# Purine phosphoribosyltransferase (SCO3677), Streptomyces coelicolor

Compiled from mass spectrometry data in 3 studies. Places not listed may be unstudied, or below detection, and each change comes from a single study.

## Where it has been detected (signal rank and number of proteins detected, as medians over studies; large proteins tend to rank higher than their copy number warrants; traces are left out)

* cultured cells: no. 860 of 2000 (3 studies, 700 to 1300)

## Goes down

* strain 2H1I vs wild type [Streptomyces coelicolor colonies grown on SFM agar]: 1.8× (n=3)
* strain 9H1A vs wild type [Streptomyces coelicolor colonies grown on SFM agar]: 1.8× (n=3)